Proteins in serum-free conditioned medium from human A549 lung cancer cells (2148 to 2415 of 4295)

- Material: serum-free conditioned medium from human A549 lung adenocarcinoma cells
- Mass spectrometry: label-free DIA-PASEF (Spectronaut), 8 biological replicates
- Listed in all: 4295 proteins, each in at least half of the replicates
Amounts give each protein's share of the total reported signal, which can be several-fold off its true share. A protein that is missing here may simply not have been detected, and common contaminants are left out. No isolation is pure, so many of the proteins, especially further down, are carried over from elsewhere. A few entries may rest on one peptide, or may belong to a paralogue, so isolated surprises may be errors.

2148. FIP1L1 [Q6UN15] — 43 ppm, annotated in: nucleus
2149. GRSF1 [Q12849] — 43 ppm, annotated in: mitochondrion and cytoplasm
2150. PDCD4 [Q53EL6] — 43 ppm, annotated in: nucleus and cytoplasm
2151. RABIF [P47224] — 43 ppm, detected in 5 of 8
2152. CUL1 [Q13616] — 42 ppm
2153. ECHDC1 [Q9NTX5] — 42 ppm, annotated in: cytoplasm and cytosol
2154. DECR1 [Q16698] — 42 ppm, annotated in: mitochondrion
2155. NES [P48681] — 42 ppm
2156. PTPN1 [P18031] — 42 ppm, annotated in: endoplasmic reticulum
2157. PARN [O95453] — 42 ppm, annotated in: nucleus and cytoplasm
2158. NSUN2 [Q08J23] — 42 ppm, annotated in: nucleus and nucleolus
2159. PHAX [Q9H814] — 42 ppm, annotated in: nucleus and nucleoplasm
2160. MARCKSL1 [P49006] — 42 ppm, annotated in: cytoplasm and cytoskeleton
2161. AAR2 [Q9Y312] — 42 ppm, detected in 7 of 8
2162. ZFPL1 [O95159] — 42 ppm, detected in 6 of 8, annotated in: Golgi
2163. ATP6V1C1 [P21283] — 42 ppm, annotated in: cytoplasmic vesicle and secretory vesicle
2164. EXOSC4 [Q9NPD3] — 42 ppm, annotated in: cytoplasm and nucleus
2165. PTGR2 [Q8N8N7] — 42 ppm, annotated in: cytoplasm
2166. RABGGTA [Q92696] — 42 ppm
2167. FKRP [Q9H9S5] — 42 ppm, annotated in: Golgi and secreted
2168. DARS2 [Q6PI48] — 42 ppm, annotated in: mitochondrion
2169. EPHX2 [P34913] — 42 ppm, detected in 7 of 8, annotated in: cytoplasm and peroxisome
2170. IDS [P22304] — 42 ppm, annotated in: lysosome
2171. PKN2 [Q16513] — 42 ppm, annotated in: cytoplasm and nucleus
2172. CBS [P35520] — 42 ppm, annotated in: cytoplasm and nucleus
2173. SIRT5 [Q9NXA8] — 42 ppm, annotated in: mitochondrion and cytoplasm
2174. ZCCHC8 [Q6NZY4] — 42 ppm, annotated in: nucleus and nucleoplasm
2175. PPP6C [O00743] — 42 ppm, annotated in: mitochondrion and cytoplasm
2176. COA6 [Q5JTJ3] — 42 ppm, annotated in: mitochondrion
2177. PTGDS [P41222] — 42 ppm, detected in 7 of 8, annotated in: rough endoplasmic reticulum and nucleus
2178. ARL2 [P36404] — 42 ppm, annotated in: mitochondrion and cytoplasm
2179. TNFAIP2 [Q03169] — 42 ppm
2180. SCYL1 [Q96KG9] — 42 ppm, annotated in: cytoplasm and cytoskeleton
2181. PPP6R3 [Q5H9R7] — 42 ppm, annotated in: cytoplasm and nucleus
2182. CHRAC1 [Q9NRG0] — 41 ppm, annotated in: nucleus
2183. AMPD2 [Q01433] — 41 ppm
2184. NFYC [Q13952] — 41 ppm, detected in 7 of 8, annotated in: nucleus
2185. ANKFY1 [Q9P2R3] — 41 ppm, annotated in: cytoplasm and endosome membrane
2186. TNS3 [Q68CZ2] — 41 ppm, annotated in: cell junction and focal adhesion
2187. CA11 [O75493] — 41 ppm, annotated in: secreted
2188. SERPINB8 [P50452] — 41 ppm, annotated in: cytoplasm
2189. COX17 [Q14061] — 41 ppm, detected in 7 of 8, annotated in: mitochondrion and cytoplasm
2190. SRA1 [Q9HD15] — 41 ppm, annotated in: nucleus and cytoplasm
2191. LRRFIP2 [Q9Y608] — 41 ppm
2192. HP1BP3 [Q5SSJ5] — 41 ppm, annotated in: nucleus and chromosome
2193. GAL3ST1 [Q99999] — 41 ppm, detected in 5 of 8, annotated in: Golgi
2194. LSM4 [Q9Y4Z0] — 41 ppm, annotated in: nucleus
2195. JAM3 [Q9BX67] — 41 ppm, detected in 5 of 8, annotated in: cell membrane and cell junction
2196. CBX5 [P45973] — 41 ppm, annotated in: nucleus and chromosome
2197. SUCLG1 [P53597] — 41 ppm, annotated in: mitochondrion
2198. CASK [O14936] — 41 ppm, annotated in: nucleus and cytoplasm
2199. CTPS2 [Q9NRF8] — 41 ppm
2200. PPP2R5D [Q14738] — 41 ppm, annotated in: cytoplasm and nucleus
2201. CHMP4B [Q9H444] — 41 ppm, annotated in: cytoplasm and cytosol
2202. RMDN1 [Q96DB5] — 41 ppm, annotated in: cytoplasm and cytoskeleton
2203. NCKAP1 [Q9Y2A7] — 41 ppm, annotated in: cell membrane and cell projection
2204. EFCAB14 [O75071] — 41 ppm, detected in 7 of 8
2205. MTHFS [P49914] — 41 ppm, detected in 6 of 8, annotated in: cytoplasm
2206. PAPSS2 [O95340] — 41 ppm
2207. COPS5 [Q92905] — 41 ppm, annotated in: cytoplasm and cytosol
2208. NUDT1 [P36639] — 41 ppm, annotated in: cytoplasm and cytosol
2209. GALE [Q14376] — 41 ppm
2210. C1GALT1C1 [Q96EU7] — 41 ppm, annotated in: membrane
2211. ATXN2 [Q99700] — 41 ppm, annotated in: cytoplasm
2212. NDST1 [P52848] — 41 ppm, annotated in: Golgi
2213. COL5A3 [P25940] — 41 ppm, detected in 4 of 8, annotated in: secreted and extracellular space
2214. TAGLN [Q01995] — 41 ppm, annotated in: cytoplasm
2215. NOLC1 [Q14978] — 41 ppm, detected in 7 of 8, annotated in: nucleus and nucleolus
2216. CSN1S1 [P47710] — 40 ppm, detected in 5 of 8, annotated in: secreted
2217. HPD [P32754] — 40 ppm, annotated in: cytoplasm and endoplasmic reticulum
2218. RAE1 [P78406] — 40 ppm, annotated in: cytoplasm and nucleus
2219. TOR4A [Q9NXH8] — 40 ppm, annotated in: membrane
2220. BPIFB1 [Q8TDL5] — 40 ppm, detected in 5 of 8, annotated in: secreted
2221. DHPS [P49366] — 40 ppm
2222. LGALS8 [O00214] — 40 ppm, annotated in: cytoplasmic vesicle and cytoplasm
2223. COPS7A [Q9UBW8] — 40 ppm, annotated in: cytoplasm and nucleus
2224. NUP88 [Q99567] — 40 ppm, detected in 7 of 8, annotated in: nucleus and nuclear pore complex
2225. FKBP9P1 [Q75LS8] — 40 ppm, detected in 7 of 8
2226. RAB13 [P51153] — 40 ppm, detected in 6 of 8, annotated in: cell membrane and cytoplasmic vesicle membrane
2227. SNAP23 [O00161] — 40 ppm, annotated in: cell membrane and synapse
2228. AKR7A2 [O43488] — 40 ppm, annotated in: mitochondrion and Golgi
2229. CNN3 [Q15417] — 40 ppm
2230. MAPRE3 [Q9UPY8] — 40 ppm, annotated in: cytoplasm and cytoskeleton
2231. CPSF3 [Q9UKF6] — 40 ppm, annotated in: nucleus
2232. FAM98A [Q8NCA5] — 40 ppm
2233. SRPX [P78539] — 40 ppm, annotated in: cell surface
2234. ATP6V1F [Q16864] — 40 ppm, annotated in: cytoplasmic vesicle and secretory vesicle
2235. MAP2K6 [P52564] — 40 ppm, annotated in: nucleus and cytoplasm
2236. PPP4R3C [Q6ZMV5] — 40 ppm, detected in 7 of 8
2237. METTL16 [Q86W50] — 40 ppm, annotated in: nucleus and cytoplasm
2238. TAOK3 [Q9H2K8] — 40 ppm, detected in 7 of 8, annotated in: cytoplasm and cell membrane
2239. LMAN1 [P49257] — 40 ppm, annotated in: endoplasmic reticulum and Golgi
2240. PUS1 [Q9Y606] — 40 ppm, annotated in: mitochondrion and nucleus
2241. RPIA [P49247] — 39 ppm
2242. SEC23B [Q15437] — 39 ppm, annotated in: cytoplasmic vesicle and copii-coated vesicle membrane
2243. RAB35 [Q15286] — 39 ppm, annotated in: cell membrane and membrane
2244. RPL32 [P62910] — 39 ppm, annotated in: cytoplasm
2245. DNMT1 [P26358] — 39 ppm, annotated in: nucleus
2246. CADM4 [Q8NFZ8] — 39 ppm, annotated in: membrane
2247. TP53BP1 [Q12888] — 39 ppm, annotated in: nucleus and chromosome
2248. ST3GAL4 [Q11206] — 39 ppm, annotated in: Golgi and secreted
2249. B3GNT9 [Q6UX72] — 39 ppm, annotated in: Golgi
2250. ASF1A [Q9Y294] — 39 ppm, annotated in: nucleus and chromosome
2251. C2orf76 [Q3KRA6] — 39 ppm
2252. COPG1 [Q9Y678] — 39 ppm, annotated in: cytoplasm and Golgi
2253. STAM2 [O75886] — 39 ppm, annotated in: cytoplasm and early endosome membrane
2254. MAPK9 [P45984] — 39 ppm, annotated in: cytoplasm and nucleus
2255. PQBP1 [O60828] — 39 ppm, annotated in: nucleus and cytoplasmic granule
2256. DNAJC3 [Q13217] — 39 ppm, annotated in: endoplasmic reticulum
2257. ASL [P04424] — 39 ppm
2258. COL4A5 [P29400] — 39 ppm, detected in 6 of 8, annotated in: secreted and extracellular space
2259. ULBP2 [Q9BZM5] — 39 ppm, detected in 7 of 8, annotated in: cell membrane and endoplasmic reticulum
2260. UBA6 [A0AVT1] — 39 ppm
2261. POFUT1 [Q9H488] — 39 ppm, annotated in: endoplasmic reticulum
2262. UBE2H [P62256] — 39 ppm
2263. DFFA [O00273] — 39 ppm, annotated in: cytoplasm
2264. SMC4 [Q9NTJ3] — 39 ppm, annotated in: nucleus and cytoplasm
2265. RHEB [Q15382] — 39 ppm, annotated in: endomembrane system and lysosome
2266. CRYZL1 [O95825] — 39 ppm, annotated in: early endosome
2267. TIMM9 [Q9Y5J7] — 39 ppm, detected in 7 of 8, annotated in: mitochondrion
2268. THSD7A [Q9UPZ6] — 39 ppm, annotated in: cell membrane and cell projection
2269. RXYLT1 [Q9Y2B1] — 39 ppm, annotated in: Golgi
2270. ABI3BP [Q7Z7G0] — 39 ppm, annotated in: secreted
2271. SNRPF [P62306] — 39 ppm, annotated in: cytoplasm and cytosol
2272. POLR2E [P19388] — 39 ppm, annotated in: nucleus and nucleolus
2273. AIDA [Q96BJ3] — 38 ppm
2274. CAT [P04040] — 38 ppm, annotated in: peroxisome
2275. RBBP5 [Q15291] — 38 ppm, annotated in: nucleus
2276. SMC1A [Q14683] — 38 ppm, annotated in: nucleus and chromosome
2277. CSNK2A2 [P19784] — 38 ppm, annotated in: nucleus and cytoplasm
2278. GPKOW [Q92917] — 38 ppm, annotated in: nucleus
2279. CTBP1 [Q13363] — 38 ppm, annotated in: cytoplasm and nucleus
2280. UTP4 [Q969X6] — 38 ppm, annotated in: nucleus and nucleolus
2281. ELP3 [Q9H9T3] — 38 ppm, detected in 7 of 8, annotated in: cytoplasm and nucleus
2282. USP39 [Q53GS9] — 38 ppm, annotated in: nucleus
2283. LRBA [P50851] — 38 ppm, annotated in: cell membrane and endoplasmic reticulum
2284. TMX1 [Q9H3N1] — 38 ppm, annotated in: endoplasmic reticulum and mitochondrion
2285. GUSB [P08236] — 38 ppm, annotated in: lysosome
2286. ZC3H15 [Q8WU90] — 38 ppm, annotated in: cytoplasm and nucleus
2287. PAXX [Q9BUH6] — 38 ppm, annotated in: nucleus and chromosome
2288. SFRP1 [Q8N474] — 38 ppm, annotated in: secreted
2289. CSRP2 [Q16527] — 38 ppm, annotated in: nucleus
2290. CEP170 [Q5SW79] — 38 ppm, annotated in: cytoplasm and cytoskeleton
2291. GET3 [O43681] — 38 ppm, detected in 7 of 8, annotated in: cytoplasm and endoplasmic reticulum
2292. NAT10 [Q9H0A0] — 38 ppm, annotated in: nucleus and nucleolus
2293. RABGGTB [P53611] — 38 ppm, detected in 6 of 8
2294. BCAS2 [O75934] — 38 ppm, detected in 7 of 8, annotated in: nucleus and nucleolus
2295. FNTB [P49356] — 38 ppm
2296. TRMT112 [Q9UI30] — 38 ppm, annotated in: nucleus and nucleoplasm
2297. EPS15L1 [Q9UBC2] — 38 ppm, annotated in: cell membrane and nucleus
2298. ARFGAP2 [Q8N6H7] — 38 ppm, detected in 7 of 8, annotated in: cytoplasm and Golgi
2299. UBL5 [Q9BZL1] — 38 ppm, detected in 7 of 8, annotated in: cytoplasm and nucleus
2300. GFM1 [Q96RP9] — 38 ppm, annotated in: mitochondrion
2301. PGLYRP2 [Q96PD5] — 38 ppm, annotated in: secreted and membrane
2302. DYNC1LI2 [O43237] — 38 ppm, annotated in: cytoplasm and cytoskeleton
2303. ASCC1 [Q8N9N2] — 38 ppm, annotated in: nucleus
2304. ADPRS [Q9NX46] — 37 ppm, annotated in: nucleus and cytoplasm
2305. LIMA1 [Q9UHB6] — 37 ppm, annotated in: cytoplasm and cell junction
2306. LSM2 [Q9Y333] — 37 ppm, annotated in: nucleus
2307. ISCU [Q9H1K1] — 37 ppm, detected in 5 of 8, annotated in: mitochondrion and cytoplasm
2308. RPLP1 [P05386] — 37 ppm
2309. CBL [P22681] — 37 ppm, detected in 5 of 8, annotated in: cytoplasm and cell membrane
2310. LCMT1 [Q9UIC8] — 37 ppm, detected in 6 of 8
2311. TOM1L1 [O75674] — 37 ppm, annotated in: Golgi and endosome membrane
2312. TK1 [P04183] — 37 ppm, annotated in: cytoplasm
2313. UCHL3 [P15374] — 37 ppm, annotated in: cytoplasm
2314. NMRAL1 [Q9HBL8] — 37 ppm, detected in 6 of 8, annotated in: cytoplasm and perinuclear region
2315. DHFR [P00374] — 37 ppm, detected in 7 of 8, annotated in: mitochondrion and cytoplasm
2316. COPS7B [Q9H9Q2] — 37 ppm, annotated in: cytoplasm and nucleus
2317. KLC1 [Q07866] — 37 ppm, annotated in: cell projection and growth cone
2318. OGFR [Q9NZT2] — 37 ppm, annotated in: cytoplasm and nucleus
2319. KYAT1 [Q16773] — 37 ppm, annotated in: cytoplasm and cytosol
2320. NAA50 [Q9GZZ1] — 37 ppm, annotated in: cytoplasm and nucleus
2321. CALB2 [P22676] — 37 ppm, annotated in: synapse and cell projection
2322. POLD2 [P49005] — 37 ppm, detected in 7 of 8, annotated in: nucleus
2323. ARF4 [P18085] — 37 ppm, annotated in: Golgi and membrane
2324. ALAD [P13716] — 37 ppm, annotated in: cytoplasm and cytosol
2325. HTATIP2 [Q9BUP3] — 37 ppm, annotated in: cytoplasm
2326. RIC8A [Q9NPQ8] — 37 ppm, annotated in: cytoplasm and cell cortex
2327. MPZL1 [O95297] — 37 ppm, annotated in: membrane
2328. KPNA1 [P52294] — 37 ppm, annotated in: cytoplasm and nucleus
2329. GNA11 [P29992] — 37 ppm, annotated in: cell membrane and cytoplasm
2330. CNOT1 [A5YKK6] — 37 ppm, annotated in: cytoplasm and p-body
2331. S100A16 [Q96FQ6] — 37 ppm, annotated in: nucleus and nucleolus
2332. UBR4 [Q5T4S7] — 37 ppm, annotated in: cytoplasm and cytoskeleton
2333. L1CAM [P32004] — 37 ppm, annotated in: cell membrane and cell projection
2334. TSC22D2 [O75157] — 37 ppm
2335. USP8 [P40818] — 36 ppm, annotated in: cytoplasm and nucleus
2336. GET4 [Q7L5D6] — 36 ppm, annotated in: cytoplasm and cytosol
2337. SNX5 [Q9Y5X3] — 36 ppm, annotated in: endosome and early endosome
2338. CCDC9 [Q9Y3X0] — 36 ppm
2339. CFDP1 [Q9UEE9] — 36 ppm, annotated in: chromosome and centromere
2340. POLE4 [Q9NR33] — 36 ppm, annotated in: nucleus
2341. SMAP1 [Q8IYB5] — 36 ppm, annotated in: cell membrane
2342. BACC1 [Q8IXM2] — 36 ppm, annotated in: nucleus
2343. CNPY3 [Q9BT09] — 36 ppm, annotated in: endoplasmic reticulum
2344. RAB34 [Q9BZG1] — 36 ppm, detected in 6 of 8, annotated in: cytoplasm and Golgi
2345. DIAPH1 [O60610] — 36 ppm, annotated in: cell membrane and cell projection
2346. CFAP65 [Q6ZU64] — 36 ppm, detected in 5 of 8, annotated in: cell projection and cilium
2347. MAPK3 [P27361] — 36 ppm, annotated in: cytoplasm and nucleus
2348. ATP6V1G1 [O75348] — 36 ppm, annotated in: apical cell membrane
2349. EBNA1BP2 [Q99848] — 36 ppm, annotated in: nucleus and nucleolus
2350. CHGA [P10645] — 36 ppm, annotated in: secreted and cytoplasmic vesicle
2351. ALDH7A1 [P49419] — 36 ppm, annotated in: cytoplasm and cytosol
2352. METRNL [Q641Q3] — 36 ppm, annotated in: secreted
2353. RPUSD2 [Q8IZ73] — 36 ppm
2354. RPL28 [P46779] — 36 ppm, annotated in: cytoplasm
2355. PAK4 [O96013] — 36 ppm, annotated in: cytoplasm
2356. SNAPIN [O95295] — 36 ppm, annotated in: membrane and cytoplasm
2357. HGH1 [Q9BTY7] — 36 ppm
2358. CHERP [Q8IWX8] — 36 ppm, detected in 7 of 8, annotated in: cytoplasm and perinuclear region
2359. NUMA1 [Q14980] — 36 ppm, annotated in: nucleus and nucleoplasm
2360. ROCK1 [Q13464] — 36 ppm, annotated in: cytoplasm and cytoskeleton
2361. ACBD5 [Q5T8D3] — 36 ppm, detected in 7 of 8, annotated in: peroxisome
2362. RNMT [O43148] — 36 ppm, annotated in: nucleus
2363. SLK [Q9H2G2] — 36 ppm, annotated in: cytoplasm
2364. COPG2 [Q9UBF2] — 36 ppm, annotated in: cytoplasm and cytosol
2365. EXOSC7 [Q15024] — 36 ppm, annotated in: nucleus and nucleolus
2366. WASL [O00401] — 36 ppm, annotated in: cytoplasm and cytoskeleton
2367. MTA2 [O94776] — 36 ppm, annotated in: nucleus
2368. CAVIN2 [O95810] — 36 ppm, annotated in: cytoplasm and cytosol
2369. TIMM8B [Q9Y5J9] — 35 ppm, detected in 7 of 8, annotated in: mitochondrion
2370. RPA3 [P35244] — 35 ppm, detected in 7 of 8, annotated in: nucleus
2371. DUSP23 [Q9BVJ7] — 35 ppm, annotated in: cytoplasm and cytosol
2372. NUP50 [Q9UKX7] — 35 ppm, annotated in: nucleus and nuclear pore complex
2373. SHMT1 [P34896] — 35 ppm, annotated in: cytoplasm
2374. MSH2 [P43246] — 35 ppm, annotated in: nucleus and chromosome
2375. DENND10P1/DENND10 [Q6NSW5] — 35 ppm, detected in 7 of 8, annotated in: late endosome
2376. BAIAP2L1 [Q9UHR4] — 35 ppm, annotated in: cytoplasm and cytoskeleton
2377. TPD52L1 [Q16890] — 35 ppm, detected in 6 of 8
2378. HADHB [P55084] — 35 ppm, annotated in: mitochondrion and endoplasmic reticulum
2379. EXOSC3 [Q9NQT5] — 35 ppm, detected in 5 of 8, annotated in: cytoplasm and nucleus
2380. OPLAH [O14841] — 35 ppm, annotated in: cytoplasm and cytosol
2381. RABL6 [Q3YEC7] — 35 ppm, annotated in: cytoplasm and nucleus
2382. WBP4 [O75554] — 35 ppm, detected in 7 of 8, annotated in: nucleus
2383. TOP2A [P11388] — 35 ppm, annotated in: cytoplasm and nucleus
2384. DKC1 [O60832] — 35 ppm, annotated in: nucleus and nucleolus
2385. THTPA [Q9BU02] — 35 ppm, detected in 7 of 8, annotated in: cytoplasm
2386. OAT [P04181] — 35 ppm, annotated in: mitochondrion
2387. SRP68 [Q9UHB9] — 35 ppm, detected in 5 of 8, annotated in: cytoplasm and nucleus
2388. ZFAND6 [Q6FIF0] — 35 ppm, detected in 7 of 8, annotated in: cytoplasm
2389. CACTIN [Q8WUQ7] — 35 ppm, detected in 6 of 8, annotated in: nucleus and cytoplasm
2390. ATPAF2 [Q8N5M1] — 35 ppm, detected in 5 of 8, annotated in: mitochondrion
2391. NELFA [Q9H3P2] — 35 ppm, annotated in: nucleus
2392. XPO4 [Q9C0E2] — 35 ppm, annotated in: cytoplasm and nucleus
2393. CIAO2A [Q9H5X1] — 35 ppm, annotated in: cytoplasm
2394. PABPN1 [Q86U42] — 35 ppm, annotated in: nucleus and cytoplasm
2395. CADM1 [Q9BY67] — 35 ppm, annotated in: cell membrane and synapse
2396. POLR2D [O15514] — 35 ppm, detected in 5 of 8, annotated in: nucleus
2397. SSRP1 [Q08945] — 35 ppm, annotated in: nucleus and nucleolus
2398. TOMM70 [O94826] — 35 ppm, annotated in: mitochondrion
2399. ADAR [P55265] — 35 ppm, annotated in: cytoplasm and nucleus
2400. CELSR1 [Q9NYQ6] — 35 ppm, annotated in: cell membrane
2401. IMMT [Q16891] — 35 ppm, annotated in: mitochondrion
2402. NOL11 [Q9H8H0] — 35 ppm, detected in 7 of 8, annotated in: nucleus and nucleolus
2403. CKB [P12277] — 35 ppm, annotated in: cytoplasm and cytosol
2404. DPF2 [Q92785] — 34 ppm, annotated in: nucleus and cytoplasm
2405. PCID2 [Q5JVF3] — 34 ppm, annotated in: cytoplasm and nucleus
2406. GXYLT1 [Q4G148] — 34 ppm, annotated in: membrane
2407. CLIP1 [P30622] — 34 ppm, annotated in: cytoplasm and cytoskeleton
2408. STRBP [Q96SI9] — 34 ppm, detected in 5 of 8, annotated in: cytoplasm
2409. CLDN1 [O95832] — 34 ppm, annotated in: cell junction and tight junction
2410. UPP1 [Q16831] — 34 ppm
2411. CPA4 [Q9UI42] — 34 ppm, annotated in: secreted
2412. UBAP2L [Q14157] — 34 ppm, annotated in: nucleus and chromosome
2413. GALNT6 [Q8NCL4] — 34 ppm, annotated in: Golgi
2414. PRKAA1 [Q13131] — 34 ppm, detected in 6 of 8, annotated in: cytoplasm and nucleus
2415. HIF1AN [Q9NWT6] — 34 ppm, annotated in: nucleus and cytoplasm